**KIAA1217 (KIAA1217), Bos taurus [A0A3Q1N716]**

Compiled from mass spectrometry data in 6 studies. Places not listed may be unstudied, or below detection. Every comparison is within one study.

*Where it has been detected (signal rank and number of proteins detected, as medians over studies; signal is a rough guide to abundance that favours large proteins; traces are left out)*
  rumen epithelium; rank 960 of 3000 (1 study)
  endometrial epithelial cells; rank 900 of 1700 (1 study)
  arcuate nucleus; rank 1500 of 4300 (1 study)
  testis; rank 1700 of 4400 (1 study)
  MDBK cells (Bos taurus with Caprine alphaherpesvirus 1); rank 1700 of 3100 (1 study)
  MDBK cells; rank 1700 of 3100 (1 study)

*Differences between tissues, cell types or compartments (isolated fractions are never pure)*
  outer cortex region 1 vs outer cortex region 2, in insoluble fraction of lens cortex fiber cells from bovine lenses: 3.1x higher (n=4)